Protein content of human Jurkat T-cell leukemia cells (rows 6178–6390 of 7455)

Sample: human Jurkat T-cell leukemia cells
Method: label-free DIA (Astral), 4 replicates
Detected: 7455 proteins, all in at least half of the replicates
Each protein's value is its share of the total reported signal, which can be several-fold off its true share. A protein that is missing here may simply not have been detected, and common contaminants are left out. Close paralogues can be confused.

| gene | protein id | share (ppm) | seen in |
| --- | --- | --- | --- |
| APAF1 | O14727 | 4.1 | 4/4 |
| PPTC7 | Q8NI37 | 4.1 | 4/4 |
| STXBP5 | Q5T5C0 | 4.1 | 4/4 |
| BACH1 | O14867 | 4.1 | 4/4 |
| VWA5A | O00534 | 4.1 | 3/4 |
| ZNF800 | Q2TB10 | 4.1 | 4/4 |
| PTGR1 | Q14914 | 4.1 | 2/4 |
| ATP11A | P98196 | 4.1 | 4/4 |
| CPNE7 | Q9UBL6 | 4.1 | 2/4 |
| MRFAP1L2 | B2RBV5 | 4.1 | 4/4 |
| SLC52A2 | Q9HAB3 | 4 | 4/4 |
| TMEM63B | Q5T3F8 | 4 | 3/4 |
| STXBP4 | Q6ZWJ1 | 4 | 4/4 |
| COX11 | Q9Y6N1 | 4 | 4/4 |
| ATRIP | Q8WXE1 | 4 | 4/4 |
| LRR1 | Q96L50 | 4 | 4/4 |
| SH3PXD2A | Q5TCZ1 | 4 | 4/4 |
| TCHP | Q9BT92 | 4 | 4/4 |
| ALKBH1 | Q13686 | 4 | 4/4 |
| ANTXR2 | P58335 | 4 | 2/4 |
| CAAP1 | Q9H8G2 | 4 | 4/4 |
| KMT5A | Q9NQR1 | 4 | 4/4 |
| PXDN | Q92626 | 4 | 4/4 |
| MED22 | Q15528 | 4 | 4/4 |
| PHACTR2 | O75167 | 4 | 4/4 |
| DDX12P/DDX11/DDX11L8 | Q92771 | 4 | 4/4 |
| FAM234B | A2RU67 | 4 | 4/4 |
| STK25 | O00506 | 4 | 4/4 |
| STK33 | Q9BYT3 | 4 | 4/4 |
| ASXL2 | Q76L83 | 4 | 4/4 |
| TTC14 | Q96N46 | 4 | 4/4 |
| SNAPC1 | Q16533 | 4 | 4/4 |
| LRRC45 | Q96CN5 | 4 | 3/4 |
| GKAP1 | Q5VSY0 | 4 | 4/4 |
| SLC12A9 | Q9BXP2 | 4 | 4/4 |
| CEP192 | Q8TEP8 | 4 | 4/4 |
| ITPKA | P23677 | 3.9 | 4/4 |
| RETREG1 | Q9H6L5 | 3.9 | 4/4 |
| ATP1B1 | P05026 | 3.9 | 4/4 |
| ZNF121 | P58317 | 3.9 | 4/4 |
| STK11 | Q15831 | 3.9 | 4/4 |
| RHOH | Q15669 | 3.9 | 4/4 |
| MLLT10 | P55197 | 3.9 | 4/4 |
| DPYSL4 | O14531 | 3.9 | 3/4 |
| ZNF644 | Q9H582 | 3.9 | 4/4 |
| SNX4 | O95219 | 3.9 | 3/4 |
| RASAL1 | O95294 | 3.9 | 4/4 |
| DEGS1 | O15121 | 3.9 | 3/4 |
| TMEM184C | Q9NVA4 | 3.9 | 4/4 |
| MICAL2 | O94851 | 3.9 | 3/4 |
| DDX60 | Q8IY21 | 3.9 | 4/4 |
| FAM110C | Q1W6H9 | 3.9 | 4/4 |
| BNIP2 | Q12982 | 3.9 | 2/4 |
| SLC38A10 | Q9HBR0 | 3.9 | 3/4 |
| FBXW11 | Q9UKB1 | 3.9 | 4/4 |
| TSPYL4 | Q9UJ04 | 3.9 | 4/4 |
| TEDC2 | Q7L2K0 | 3.9 | 3/4 |
| RAI1 | Q7Z5J4 | 3.8 | 4/4 |
| GSKIP | Q9P0R6 | 3.8 | 4/4 |
| MCM8 | Q9UJA3 | 3.8 | 2/4 |
| RNF13 | O43567 | 3.8 | 3/4 |
| ABCC5 | O15440 | 3.8 | 4/4 |
| GDPGP1 | Q6ZNW5 | 3.8 | 3/4 |
| SGTB | Q96EQ0 | 3.8 | 4/4 |
| MLLT6 | P55198 | 3.8 | 3/4 |
| TRMT12 | Q53H54 | 3.8 | 3/4 |
| LMF2 | Q9BU23 | 3.8 | 2/4 |
| ASB1 | Q9Y576 | 3.8 | 4/4 |
| CCDC138 | Q96M89 | 3.8 | 4/4 |
| CYP2U1 | Q7Z449 | 3.8 | 4/4 |
| CPTP | Q5TA50 | 3.8 | 3/4 |
| SIK2 | Q9H0K1 | 3.8 | 3/4 |
| CCDC71L | Q8N9Z2 | 3.8 | 3/4 |
| AZI2 | Q9H6S1 | 3.8 | 4/4 |
| ADNP2 | Q6IQ32 | 3.8 | 4/4 |
| PROSER1 | Q86XN7 | 3.8 | 4/4 |
| DPAGT1 | Q9H3H5 | 3.8 | 2/4 |
| TFCP2 | Q12800 | 3.7 | 4/4 |
| MTNAP1 | Q9BSJ5 | 3.7 | 3/4 |
| ICMT | O60725 | 3.7 | 4/4 |
| SEC14L1 | Q92503 | 3.7 | 3/4 |
| TOR2A | Q5JU69 | 3.7 | 4/4 |
| TSC22D2 | O75157 | 3.7 | 4/4 |
| CNST | Q6PJW8 | 3.7 | 4/4 |
| HECTD4 | Q9Y4D8 | 3.7 | 3/4 |
| PUS7L | Q9H0K6 | 3.7 | 4/4 |
| ALKBH4 | Q9NXW9 | 3.7 | 4/4 |
| SKA2 | Q8WVK7 | 3.7 | 2/4 |
| GFRA1 | P56159 | 3.7 | 4/4 |
| TPK1 | Q9H3S4 | 3.7 | 4/4 |
| SGO2 | Q562F6 | 3.7 | 4/4 |
| ANKRD27 | Q96NW4 | 3.7 | 4/4 |
| ABHD5 | Q8WTS1 | 3.7 | 4/4 |
| REXO1 | Q8N1G1 | 3.7 | 4/4 |
| TRIP10 | Q15642 | 3.7 | 2/4 |
| ZFTRAF1 | P0DTL6 | 3.7 | 4/4 |
| GOLGA1 | Q92805 | 3.7 | 4/4 |
| MANBA | O00462 | 3.7 | 4/4 |
| RAD51 | Q06609 | 3.7 | 4/4 |
| MBTD1 | Q05BQ5 | 3.7 | 4/4 |
| QSOX1 | O00391 | 3.7 | 3/4 |
| CACHD1 | Q5VU97 | 3.7 | 2/4 |
| APPBP2 | Q92624 | 3.7 | 3/4 |
| ARRDC1 | Q8N5I2 | 3.7 | 4/4 |
| CIAO3 | Q9H6Q4 | 3.7 | 4/4 |
| RUNDC1 | Q96C34 | 3.7 | 3/4 |
| SLC2A14/SLC2A3 | Q8TDB8 | 3.7 | 2/4 |
| RILPL2 | Q969X0 | 3.7 | 4/4 |
| SENP1 | Q9P0U3 | 3.7 | 4/4 |
| ARHGAP26 | Q9UNA1 | 3.7 | 4/4 |
| MMADHC | Q9H3L0 | 3.7 | 4/4 |
| FBXO44 | Q9H4M3 | 3.7 | 4/4 |
| IBTK | Q9P2D0 | 3.6 | 4/4 |
| GPBP1L1 | Q9HC44 | 3.6 | 4/4 |
| SLC25A46 | Q96AG3 | 3.6 | 4/4 |
| TMEM259 | Q4ZIN3 | 3.6 | 4/4 |
| KDM5C | P41229 | 3.6 | 4/4 |
| GCH1 | P30793 | 3.6 | 4/4 |
| KYAT1 | Q16773 | 3.6 | 3/4 |
| COQ3 | Q9NZJ6 | 3.6 | 3/4 |
| ABITRAM | Q9NX38 | 3.6 | 4/4 |
| SIPA1L3 | O60292 | 3.6 | 4/4 |
| TRIM37 | O94972 | 3.6 | 3/4 |
| GTF2H2C | Q6P1K8 | 3.6 | 4/4 |
| RAB39B | Q96DA2 | 3.6 | 4/4 |
| MID1IP1 | Q9NPA3 | 3.6 | 3/4 |
| RANGRF | Q9HD47 | 3.6 | 4/4 |
| KIF18B | Q86Y91 | 3.6 | 4/4 |
| CREBZF | Q9NS37 | 3.6 | 4/4 |
| CCDC102A | Q96A19 | 3.6 | 4/4 |
| TBC1D20 | Q96BZ9 | 3.6 | 4/4 |
| FBXO5 | Q9UKT4 | 3.6 | 4/4 |
| DCUN1D3 | Q8IWE4 | 3.6 | 4/4 |
| PPP1R13B | Q96KQ4 | 3.6 | 4/4 |
| CENPK | Q9BS16 | 3.6 | 3/4 |
| AEBP1 | Q8IUX7 | 3.6 | 4/4 |
| E2F6 | O75461 | 3.6 | 4/4 |
| MID1 | O15344 | 3.6 | 4/4 |
| ENTPD6 | O75354 | 3.6 | 3/4 |
| DGKH | Q86XP1 | 3.6 | 4/4 |
| TBCEL | Q5QJ74 | 3.5 | 4/4 |
| OXR1 | Q8N573 | 3.5 | 4/4 |
| LATS1 | O95835 | 3.5 | 3/4 |
| FA2H | Q7L5A8 | 3.5 | 4/4 |
| MED7 | O43513 | 3.5 | 3/4 |
| SPINT1 | O43278 | 3.5 | 4/4 |
| TSC22D1 | Q15714 | 3.5 | 2/4 |
| ITGA3 | P26006 | 3.5 | 4/4 |
| MFGE8 | Q08431 | 3.5 | 4/4 |
| CHD6 | Q8TD26 | 3.5 | 4/4 |
| ISG20 | Q96AZ6 | 3.5 | 3/4 |
| HDAC10 | Q969S8 | 3.5 | 4/4 |
| TEX2 | Q8IWB9 | 3.5 | 4/4 |
| ELF2 | Q15723 | 3.5 | 4/4 |
| MON1A | Q86VX9 | 3.5 | 4/4 |
| HPS6 | Q86YV9 | 3.5 | 4/4 |
| ARV1 | Q9H2C2 | 3.5 | 3/4 |
| SIK3 | Q9Y2K2 | 3.5 | 4/4 |
| NCOA2 | Q15596 | 3.5 | 4/4 |
| MUS81 | Q96NY9 | 3.5 | 4/4 |
| IQCB1 | Q15051 | 3.5 | 4/4 |
| GPAM | Q9HCL2 | 3.5 | 4/4 |
| EDRF1 | Q3B7T1 | 3.5 | 4/4 |
| SINHCAF | Q9NP50 | 3.5 | 4/4 |
| TARBP1 | Q13395 | 3.5 | 4/4 |
| PACSIN1 | Q9BY11 | 3.5 | 4/4 |
| ATP13A3 | Q9H7F0 | 3.5 | 4/4 |
| TRIM38 | O00635 | 3.5 | 4/4 |
| GLCCI1 | Q86VQ1 | 3.5 | 4/4 |
| FBXL8 | Q96CD0 | 3.5 | 4/4 |
| BNIP3L | O60238 | 3.5 | 3/4 |
| IFT22 | Q9H7X7 | 3.4 | 4/4 |
| JMJD4 | Q9H9V9 | 3.4 | 4/4 |
| GZF1 | Q9H116 | 3.4 | 4/4 |
| LPCAT4 | Q643R3 | 3.4 | 4/4 |
| HCFC2 | Q9Y5Z7 | 3.4 | 4/4 |
| RBSN | Q9H1K0 | 3.4 | 3/4 |
| ANLN | Q9NQW6 | 3.4 | 3/4 |
| ALMS1 | Q8TCU4 | 3.4 | 4/4 |
| RASSF2 | P50749 | 3.4 | 4/4 |
| GALNS | P34059 | 3.4 | 3/4 |
| ST8SIA4 | Q92187 | 3.4 | 4/4 |
| RCAN1 | P53805 | 3.4 | 3/4 |
| MSANTD2 | Q6P1R3 | 3.4 | 4/4 |
| GEN1 | Q17RS7 | 3.4 | 4/4 |
| UBTD2/UBTD1 | Q8WUN7 | 3.4 | 4/4 |
| KRIT1 | O00522 | 3.4 | 4/4 |
| AMMECR1 | Q9Y4X0 | 3.4 | 2/4 |
| CHN1 | P15882 | 3.4 | 4/4 |
| ABHD6 | Q9BV23 | 3.4 | 4/4 |
| CALCOCO1 | Q9P1Z2 | 3.4 | 4/4 |
| ZNF324 | O75467 | 3.4 | 3/4 |
| NFKBIE | O00221 | 3.4 | 4/4 |
| RNFT2 | Q96EX2 | 3.4 | 4/4 |
| HOXB4 | P17483 | 3.4 | 4/4 |
| GABPB2 | Q8TAK5 | 3.4 | 4/4 |
| BRMS1L | Q5PSV4 | 3.4 | 4/4 |
| CCNE2 | O96020 | 3.4 | 3/4 |
| GATA3 | P23771 | 3.4 | 4/4 |
| RAB5IF | Q9BUV8 | 3.4 | 4/4 |
| KIF18A | Q8NI77 | 3.4 | 4/4 |
| ARSB | P15848 | 3.4 | 4/4 |
| IFT56 | A0AVF1 | 3.4 | 3/4 |
| AEBP2 | Q6ZN18 | 3.4 | 4/4 |
| REEP3 | Q6NUK4 | 3.3 | 3/4 |
| C7orf25 | Q9BPX7 | 3.3 | 4/4 |
| YAF2 | Q8IY57 | 3.3 | 4/4 |
| ARID3B | Q8IVW6 | 3.3 | 4/4 |
| ERN1 | O75460 | 3.3 | 4/4 |
| OXNAD1 | Q96HP4 | 3.3 | 4/4 |
| VHL | P40337 | 3.3 | 4/4 |
| GLRX2 | Q9NS18 | 3.3 | 3/4 |
| BBS4 | Q96RK4 | 3.3 | 4/4 |